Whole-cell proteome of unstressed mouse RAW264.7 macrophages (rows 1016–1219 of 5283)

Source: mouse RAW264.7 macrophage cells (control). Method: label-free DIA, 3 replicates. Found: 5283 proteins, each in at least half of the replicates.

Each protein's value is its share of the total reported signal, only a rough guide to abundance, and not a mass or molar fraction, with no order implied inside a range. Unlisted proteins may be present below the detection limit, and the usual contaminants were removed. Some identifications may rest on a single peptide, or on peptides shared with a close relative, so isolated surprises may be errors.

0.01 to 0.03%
• Aaas
• Acaa2
• Acadvl
• Acot7
• Actr1a
• Adh5
• Adk
• Adpgk
• Adsl
• Adss1
• Afg3l2
• Agps
• Anxa3
• Ap1m1
• Apoo
• Arf4
• Arhgef2
• Arpc3
• Atp6v1h
• B2m
• Bcat2
• Bclaf1
• Bop1
• Cab39
• Capns1
• Casp1
• Casp3
• Ccar1
• Ccar2
• Cd14
• Cd74
• Cdk10
• Chd4
• Chmp4b
• Cisd1
• Ckap4
• Clint1
• Clpp
• Cltb
• Cnpy2
• Comt
• Cops4
• Cops8
• Csk
• Csnk2b
• Ctnnd1
• Cybb
• Dars2
• Ddx46
• Ddx6
• Dkc1
• Dnaja3
• Dock2
• Dynll1
• Dynlrb1
• Ebna1bp2
• Ehd1
• Eif4a2
• Eif5
• Eif5b
• Elmo1
• Elob
• Emg1
• Fhip2a
• Fhl3
• Fkbpl
• Flnb
• Flnc
• Frg1
• Galnt7
• Glg1
• Glod4
• Gphn
• Gpnmb
• Grb2
• Gspt1
• Gspt2
• Gsto1
• Hadh
• Higd1a
• Hk3
• Hypk
• Iars2
• Ilf3
• Inppl1
• Ipo4
• Itpa
• Kif5b
• Lasp1
• Lrch4
• Lrrc47
• Lsm4
• Lsm7
• Lsp1
• Luc7l2
• Macf1
• Mapk10
• Mapk1ip1l
• Marchf5
• Mat2b
• Mcm2
• Mki67
• Mrpl11
• Mtarc2
• Mtor
• Mtpap
• Mtrex
• Mtx1
• Naaa
• Naxe
• Ncapd2
• Ncln
• Ndufa13
• Ndufa2
• Ndufs8
• Ndufv2
• Nfu1
• Nle1
• Nmt1
• Nop58
• Nr3c1
• Nudt5
• Nutf2
• Ostc
• Pbdc1
• Pdcd6
• Pelp1
• Pfdn2
• Pla2g4a
• Plek
• Plxnb2
• Ppil1
• Ppp2r2a
• Ppp3ca
• Prpf8
• Psmb10
• Psmb8
• Psmd9
• Ptcd3
• Ptk2b
• Ptms
• Ptrh2
• Puf60
• Pura
• Rab10
• Rab18
• Rab2a
• Rab31
• Rab4b
• Rangap1
• Rasa4
• Raver1
• Rbm25
• Rbpj
• Reep5
• Rfc4
• Rpa1
• Rpf2
• Rpl22l1
• Rps27
• Rsl1d1
• Sacm1l
• Safb
• Samm50
• Scamp2
• Sec13
• Sepsecs
• Sgpl1
• Sgta
• Slc25a12
• Slc7a5
• Sms
• Snrpc
• Snx5
• Spcs2
• Spr
• Src
• Srpra
• Srsf5
• Tapbp
• Tapt1
• Tbca
• Tcof1
• Tfrc
• Tial1
• Timm8b
• Tmco1
• Tmem258
• Tmsb4x
• Tomm40
• Top2b
• Tpd52l2
• Tsfm
• Tuba1c
• Twf2
• Txndc12
• Ubap2l
• Ubtf
• Umps
• Uso1
• Vapb
• Vps4b
• Wdr12
• Xpo1